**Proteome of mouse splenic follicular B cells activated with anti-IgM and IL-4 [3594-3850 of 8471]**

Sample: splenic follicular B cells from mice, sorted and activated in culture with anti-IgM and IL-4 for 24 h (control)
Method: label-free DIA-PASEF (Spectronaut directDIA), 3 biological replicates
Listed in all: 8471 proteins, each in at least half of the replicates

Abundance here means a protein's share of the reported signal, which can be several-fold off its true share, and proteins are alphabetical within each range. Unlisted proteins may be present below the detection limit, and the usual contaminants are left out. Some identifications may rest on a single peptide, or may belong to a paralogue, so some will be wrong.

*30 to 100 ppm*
Acss2 – Acetyl-coenzyme A synthetase, cytoplasmic [Q9QXG4]
Actl6b – Actin-like protein 6B [Q99MR0]
Adam17 – Disintegrin and metalloproteinase domain-containing protein 17 [Q9Z0F8]
Agpat1 – 1-acyl-sn-glycerol-3-phosphate acyltransferase alpha [O35083]
Ambra1 – Activating molecule in BECN1-regulated autophagy protein 1 [A2AH22]
Ampd2 – AMP deaminase 2 [Q9DBT5]
Arfgap1 – ADP-ribosylation factor GTPase-activating protein 1 [Q9EPJ9]
Bach2 – Transcription regulator protein BACH2 [P97303]
Brms1 – Breast cancer metastasis-suppressor 1 homolog [Q99N20]
Cabin1 – B9Calcineurin binding protein 1 [B9EKC5]
Cnpy2 – Protein canopy homolog 2 [Q9QXT0]
Cops7b – COP9 signalosome complex subunit 7b [Q8BV13]
Cxxc1 – CXXC-type zinc finger protein 1 [Q9CWW7]
Dctd – Deoxycytidylate deaminase [Q8K2D6]
Dcxr – L-xylulose reductase [Q91X52]
Dgcr8 – Microprocessor complex subunit DGCR8 [Q9EQM6]
Dhrs7b – Dehydrogenase/reductase SDR family member 7B [Q99J47]
Diablo – Diablo IAP-binding mitochondrial protein [Q9JIQ3]
Dnaaf10 – Dynein axonemal assembly factor 10 [Q8BGF3]
Dnajc17 – DnaJ homolog subfamily C member 17 [Q91WT4]
Dpp8 – Dipeptidyl peptidase 8 [Q80YA7]
Eci2 – Enoyl-CoA delta isomerase 2 [Q9WUR2]
Eif1ax – Eukaryotic translation initiation factor 1A, X-chromosomal [Q8BMJ3]
Emsy – BRCA2-interacting transcriptional repressor EMSY [Q8BMB0]
Epn1 – Epsin-1 [Q80VP1]
Exoc5 – Exocyst complex component 5 [Q3TPX4]
Eya3 – Protein phosphatase EYA3 [P97480]
Fam193b – Protein FAM193B [Q3U2K0]
Fam98a – Protein FAM98A [Q3TJZ6]
Fcmr – Immunoglobulin mu Fc receptor [A1KXC4]
Fdft1 – Squalene synthase [P53798]
Filip1l – Filamin A-interacting protein 1-like [Q6P6L0]
Fn3krp – Ketosamine-3-kinase [Q8K274]
G6pc3 – Glucose-6-phosphatase 3 [Q6NSQ9]
Git1 – ARF GTPase-activating protein GIT1 [Q68FF6]
Gopc – Golgi-associated PDZ and coiled-coil motif-containing protein [Q8BH60]
Gpatch1 – G patch domain-containing protein 1 [Q9DBM1]
Gsto1 – Glutathione S-transferase omega-1 [O09131]
Haus3 – HAUS augmin-like complex subunit 3 [Q8QZX2]
Hikeshi – Protein Hikeshi [Q9DD02]
Ifrd2 – Interferon-related developmental regulator 2 [Q9D8U0]
Igtp – Immunity-related GTPase family M protein 3 [Q9DCE9]
Ints14 – Integrator complex subunit 14 [Q8R3P6]
Irak3 – Interleukin-1 receptor-associated kinase 3 [Q8K4B2]
Irf2bp1 – Interferon regulatory factor 2-binding protein 1 [Q8R3Y8]
Kansl1 – KAT8 regulatory NSL complex subunit 1 [Q80TG1]
Kat8 – Histone acetyltransferase KAT8 [Q9D1P2]
Kif13b – A0A286Kinesin family member 13B [A0A286YCV9]
Kti12 – Protein KTI12 homolog [Q9D1R2]
Lancl2 – LanC-like protein 2 [Q9JJK2]
Lin7c – Protein lin-7 homolog C [O88952]
Macrod1 – ADP-ribose glycohydrolase MACROD1 [Q922B1]
Mccc2 – Methylcrotonoyl-CoA carboxylase beta chain, mitochondrial [Q3ULD5]
Med4 – Mediator of RNA polymerase II transcription subunit 4 [Q9CQA5]
Mien1 – Migration and invasion enhancer 1 [Q9CQ86]
Mob4 – MOB-like protein phocein [Q6PEB6]
Morc2a – ATPase MORC2A [Q69ZX6]
Mtif2 – Translation initiation factor IF-2, mitochondrial [Q91YJ5]
Mtm1 – Myotubularin [Q9Z2C5]
Nbeal2 – Neurobeachin-like protein 2 [Q6ZQA0]
Ncbp3 – Nuclear cap-binding protein subunit 3 [Q8BZR9]
Ndufa1 – NADH dehydrogenase [ubiquinone] 1 alpha subcomplex subunit 1 [O35683]
Nosip – Nitric oxide synthase-interacting protein [Q9D6T0]
Notch2 – Neurogenic locus notch homolog protein 2 [O35516]
Nsd3 – Histone-lysine N-methyltransferase NSD3 [Q6P2L6]
Ntpcr – Cancer-related nucleoside-triphosphatase homolog [Q9CQA9]
Nup43 – Nucleoporin Nup43 [P59235]
Parp10 – Protein mono-ADP-ribosyltransferase PARP10 [Q8CIE4]
Pcm1 – Pericentriolar material 1 protein [Q9R0L6]
Pex5 – Peroxisomal targeting signal 1 receptor [O09012]
Phf23 – PHD finger protein 23 [Q8BSN5]
Pik3cg – Phosphatidylinositol 4,5-bisphosphate 3-kinase catalytic subunit gamma isoform [Q9JHG7]
Pitpnm1 – Membrane-associated phosphatidylinositol transfer protein 1 [O35954]
Plekhm1 – Pleckstrin homology domain-containing family M member 1 [Q7TSI1]
Pou2f2 – POU domain, class 2, transcription factor 2 [Q00196]
Prim1 – DNA primase small subunit [P20664]
Prmt9 – Protein arginine N-methyltransferase 9 [Q3U3W5]
Ptcd2 – Pentatricopeptide repeat-containing protein 2, mitochondrial [Q8R3K3]
Ptgr3 – Prostaglandin reductase-3 [Q8BGC4]
Ptp4a2 – Protein tyrosine phosphatase type IVA 2 [O70274]
Ptpn7 – Tyrosine-protein phosphatase non-receptor type 7 [Q8BUM3]
Ptrh2 – Peptidyl-tRNA hydrolase 2, mitochondrial [Q8R2Y8]
Ralgapa1 – Ral GTPase-activating protein subunit alpha-1 [Q6GYP7]
Rassf4 – Ras association domain-containing protein 4 [Q8CB96]
Retreg3 – Reticulophagy regulator 3 [Q9CQV4]
Rin3 – Ras and Rab interactor 3 [P59729]
Riok1 – Serine/threonine-protein kinase RIO1 [Q922Q2]
Rmnd5a – E3 ubiquitin-protein ligase RMND5A [Q80YQ8]
Rps19bp1 – Active regulator of SIRT1 [Q8C6B9]
Rrp7a – Ribosomal RNA-processing protein 7 homolog A [Q9D1C9]
Runx1 – Runt-related transcription factor 1 [Q03347]
Sde2 – Splicing regulator SDE2 [Q8K1J5]
Selenbp1 – Methanethiol oxidase [P17563]
Sema4d – Semaphorin-4D [O09126]
Slfn5 – Schlafen family member 5 [Q8CBA2]
Specc1l – Cytospin-A [Q2KN98]
Syf2 – Pre-mRNA-splicing factor SYF2 [Q9D198]
Tamm41 – Phosphatidate cytidylyltransferase, mitochondrial [Q3TUH1]
Tbc1d10a – TBC1 domain family member 10A [P58802]
Tbcel – Tubulin-specific chaperone cofactor E-like protein [Q8C5W3]
Tcp11l2 – T-complex protein 11-like protein 2 [Q8K1H7]
Tdp1 – Tyrosyl-DNA phosphodiesterase 1 [Q8BJ37]
Terf2ip – Telomeric repeat-binding factor 2-interacting protein 1 [Q91VL8]
Tia1 – Cytotoxic granule associated RNA binding protein TIA1 [P52912]
Timeless – Protein timeless homolog [Q9R1X4]
Timm10b – Mitochondrial import inner membrane translocase subunit Tim10 B [Q9WV96]
Tm9sf4 – Transmembrane 9 superfamily member 4 [Q8BH24]
Tmx4 – Thioredoxin-related transmembrane protein 4 [Q8C0L0]
Tnip2 – TNFAIP3-interacting protein 2 [Q99JG7]
Topbp1 – DNA topoisomerase 2-binding protein 1 [Q6ZQF0]
Tox4 – TOX high mobility group box family member 4 [Q8BU11]
Trabd – TraB domain-containing protein [Q99JY4]
Traf2 – TNF receptor-associated factor 2 [P39429]
Trex1 – Three-prime repair exonuclease 1 [Q91XB0]
Ttc4 – Tetratricopeptide repeat protein 4 [Q8R3H9]
Twf1 – Twinfilin-1 [Q91YR1]
Tyw1 – S-adenosyl-L-methionine-dependent tRNA 4-demethylwyosine synthase TYW1 [Q8BJM7]
Ubap1 – Ubiquitin-associated protein 1 [Q8BH48]
Uhrf2 – E3 ubiquitin-protein ligase UHRF2 [Q7TMI3]
Ulk3 – Serine/threonine-protein kinase ULK3 [Q3U3Q1]
Xpnpep3 – Xaa-Pro aminopeptidase 3 [B7ZMP1]
Ythdf2 – YTH domain-containing family protein 2 [Q91YT7]
Zc3h7b – F8Zinc finger CCCH type containing 7B [F8VPP8]

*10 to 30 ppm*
Abcc1 – Multidrug resistance-associated protein 1 [O35379]
Actr8 – Actin-related protein 8 [Q8R2S9]
Ahdc1 – Transcription factor Gibbin [Q6PAL7]
Akap11 – E9A kinase (PRKA) anchor protein 11 [E9Q777]
Alkbh5 – RNA demethylase ALKBH5 [Q3TSG4]
Ankrd52 – Serine/threonine-protein phosphatase 6 regulatory ankyrin repeat subunit C [Q8BTI7]
Ano6 – Anoctamin-6 [Q6P9J9]
Anxa2 – Annexin A2 [P07356]
Arid4a – AT-rich interactive domain-containing protein 4A [F8VPQ2]
Arl14ep – ARL14 effector protein [Q8BIX3]
Atp8b2 – Phospholipid-transporting ATPase ID [P98199]
B3gnt7 – UDP-GlcNAc:betaGal beta-1,3-N-acetylglucosaminyltransferase 7 [Q8K0J2]
Bicd2 – Protein bicaudal D homolog 2 [Q921C5]
Bloc1s1 – Biogenesis of lysosome-related organelles complex 1 subunit 1 [O55102]
Bltp3b – Bridge-like lipid transfer protein family member 3B [A2RSJ4]
Brox – BRO1 domain-containing protein BROX [Q8K2Q7]
Brpf1 – Peregrin [B2RRD7]
Cc2d1a – Coiled-coil and C2 domain-containing protein 1A [Q8K1A6]
Ccdc50 – Coiled-coil domain-containing protein 50 [Q810U5]
Ccdc88c – Protein Daple [Q6VGS5]
Ccdc93 – Coiled-coil domain-containing protein 93 [Q7TQK5]
Cd4 – T-cell surface glycoprotein CD4 [P06332]
Cd86 – T-lymphocyte activation antigen CD86 [P42082]
Commd2 – COMM domain-containing protein 2 [Q8BXC6]
Commd8 – COMM domain-containing protein 8 [Q9CZG3]
Coq8a – Atypical kinase COQ8A, mitochondrial [Q60936]
Crtc2 – CREB-regulated transcription coactivator 2 [Q3U182]
Cyb5r4 – Cytochrome b5 reductase 4 [Q3TDX8]
Dennd1c – DENN domain-containing protein 1C [Q8CFK6]
Dhx34 – Probable ATP-dependent RNA helicase DHX34 [Q9DBV3]
Dhx58 – ATP-dependent RNA helicase DHX58 [Q99J87]
Dxo – Decapping and exoribonuclease protein [O70348]
Ehmt1 – Histone-lysine N-methyltransferase EHMT1 [Q5DW34]
Fam98c – E9Family with sequence similarity 98, member C [E9PYD1]
Fech – Ferrochelatase, mitochondrial [P22315]
Foxn3 – Forkhead box protein N3 [Q499D0]
Foxred1 – FAD-dependent oxidoreductase domain-containing protein 1 [Q3TQB2]
Gba1 – Lysosomal acid glucosylceramidase [P17439]
Gba2 – Non-lysosomal glucosylceramidase [Q69ZF3]
Gbp7 – Guanylate-binding protein 7 [Q91Z40]
Gon4l – GON-4-like protein [Q9DB00]
Helz – Probable helicase with zinc finger domain [Q6DFV5]
Hsd17b7 – 3-keto-steroid reductase/17-beta-hydroxysteroid dehydrogenase 7 [O88736]
Itga4 – Integrin alpha-4 [Q00651]
Itpkb – B2Kinase [B2RXC2]
Jakmip1 – Janus kinase and microtubule-interacting protein 1 [Q8BVL9]
Jund – Transcription factor JunD [P15066]
Kat5 – Histone acetyltransferase KAT5 [Q8CHK4]
Kbtbd4 – Kelch repeat and BTB domain-containing protein 4 [Q8R179]
Kmt5c – Histone-lysine N-methyltransferase KMT5C [Q6Q783]
Lamtor5 – Ragulator complex protein LAMTOR5 [Q9D1L9]
Lars2 – Probable leucine--tRNA ligase, mitochondrial [Q8VDC0]
Lcmt1 – A2Leucine carboxyl methyltransferase 1 [A2RTH5]
Lipa – Lysosomal acid lipase/cholesteryl ester hydrolase [Q9Z0M5]
Lmna – Prelamin-A/C [P48678]
Lpcat3 – Lysophospholipid acyltransferase 5 [Q91V01]
Lrpap1 – Alpha-2-macroglobulin receptor-associated protein [P55302]
Map7d1 – MAP7 domain-containing protein 1 [A2AJI0]
Med13 – Mediator of RNA polymerase II transcription subunit 13 [Q5SWW4]
Med27 – Mediator of RNA polymerase II transcription subunit 27 [Q9DB40]
Mef2d – Myocyte-specific enhancer factor 2D [Q63943]
Mfn2 – Mitofusin-2 [Q80U63]
Mon1b – Vacuolar fusion protein MON1 homolog B [Q8BMQ8]
Mphosph8 – M-phase phosphoprotein 8 [Q3TYA6]
Mrfap1 – MORF4 family-associated protein 1 [Q9CQL7]
Mrpl23 – Large ribosomal subunit protein uL23m [O35972]
Mrpl41 – Large ribosomal subunit protein mL41 [Q9CQN7]
Mrps34 – Small ribosomal subunit protein mS34 [Q9JIK9]
Mtnd4 – NADH-ubiquinone oxidoreductase chain 4 [P03911]
Myl4 – Myosin light chain 4 [P09541]
Naglu – Naglu [O54752]
Napg – Gamma-soluble NSF attachment protein [Q9CWZ7]
Ndufa2 – NADH dehydrogenase [ubiquinone] 1 alpha subcomplex subunit 2 [Q9CQ75]
Ndufaf1 – Complex I intermediate-associated protein 30, mitochondrial [Q9CWX2]
Nedd1 – Protein NEDD1 [P33215]
Ngly1 – Peptide-N(4)-(N-acetyl-beta-glucosaminyl)asparagine amidase [Q9JI78]
Nsd1 – Histone-lysine N-methyltransferase, H3 lysine-36 specific [O88491]
Orc5 – Origin recognition complex subunit 5 [Q9WUV0]
P01631 – Ig kappa chain V-II region 26-10
Pars2 – Probable proline--tRNA ligase, mitochondrial [Q8CFI5]
Pbx2 – Pre-B-cell leukemia transcription factor 2 [O35984]
Pfkfb3 – A0A0A66-phosphofructo-2-kinase/fructose-2,6-biphosphatase 3 [A0A0A6YY64]
Pgam5 – Serine/threonine-protein phosphatase PGAM5, mitochondrial [Q8BX10]
Phf10 – PHD finger protein 10 [Q9D8M7]
Phf14 – PHD finger protein 14 [Q9D4H9]
Pisd – Phosphatidylserine decarboxylase proenzyme, mitochondrial [Q8BSF4]
Plcb2 – 1-phosphatidylinositol 4,5-bisphosphate phosphodiesterase beta-2 [A3KGF7]
Plcg1 – 1-phosphatidylinositol 4,5-bisphosphate phosphodiesterase gamma-1 [Q62077]
Polr1d – DNA-directed RNA polymerases I and III subunit RPAC2 [P97304]
Pon2 – Serum paraoxonase/arylesterase 2 [Q62086]
Prdx4 – Peroxiredoxin-4 [O08807]
Prmt7 – Protein arginine N-methyltransferase 7 [Q922X9]
Q3TQI7 – Splicing factor C9orf78 homolog
Rab30 – Ras-related protein Rab-30 [Q923S9]
Rala – Ras-related protein Ral-A [P63321]
Ralgapa2 – Ral GTPase-activating protein subunit alpha-2 [A3KGS3]
Ranbp10 – Ran-binding protein 10 [Q6VN19]
Rbm34 – RNA-binding protein 34 [Q8C5L7]
Rdh14 – Retinol dehydrogenase 14 [Q9ERI6]
Rmc1 – Regulator of MON1-CCZ1 complex [Q8VC42]
Rpusd2 – Pseudouridylate synthase RPUSD2 [Q149F1]
Rras – Ras-related protein R-Ras [P10833]
Rsl24d1 – Probable ribosome biogenesis protein RLP24 [Q99L28]
Senp1 – Sentrin-specific protease 1 [P59110]
Serinc3 – Serine incorporator 3 [Q9QZI9]
Sik3 – Serine/threonine-protein kinase SIK3 [Q6P4S6]
Slamf7 – SLAM family member 7 [Q8BHK6]
Smap1 – Stromal membrane-associated protein 1 [Q91VZ6]
Spg7 – Mitochondrial inner membrane m-AAA protease component paraplegin [Q3ULF4]
Sptlc1 – Serine palmitoyltransferase 1 [O35704]
Svil – Supervillin [Q8K4L3]
Taf9 – Transcription initiation factor TFIID subunit 9 [Q8VI33]
Tbc1d10b – TBC1 domain family member 10B [Q8BHL3]
Tbck – TBC domain-containing protein kinase-like protein [Q8BM85]
Tecpr1 – Tectonin beta-propeller repeat-containing protein 1 [Q80VP0]
Tep1 – Telomerase protein component 1 [P97499]
Tmem11 – Transmembrane protein 11, mitochondrial [Q8BK08]
Tor1b – Torsin-1B [Q9ER41]
Tpm1 – Tropomyosin alpha-1 chain [P58771]
Trappc13 – Trafficking protein particle complex subunit 13 [Q3TIR1]
Trappc2l – Trafficking protein particle complex subunit 2-like protein [Q9JME7]
Trmt11 – tRNA (guanine(10)-N(2))-methyltransferase TRMT11 [Q9CWH5]
Trub1 – Pseudouridylate synthase TRUB1 [Q8C0D0]
Tti1 – TELO2-interacting protein 1 homolog [Q91V83]
Utp11 – Probable U3 small nucleolar RNA-associated protein 11 [Q9CZJ1]
Vps13b – Intermembrane lipid transfer protein VPS13B [Q80TY5]
Vps13d – B1Vacuolar protein sorting 13D [B1ART1]
Vps28 – Vacuolar protein sorting-associated protein 28 homolog [Q9D1C8]
Wdr45b – WD repeat domain phosphoinositide-interacting protein 3 [Q9CR39]
Wdr76 – WD repeat-containing protein 76 [A6PWY4]
Xxylt1 – Xyloside xylosyltransferase 1 [Q3U4G3]
Zfp36l1 – mRNA decay activator protein ZFP36L1 [P23950]
Zfpl1 – Zinc finger protein-like 1 [Q9DB43]
Znf865 – Zinc finger protein 865 [Q3U3I9]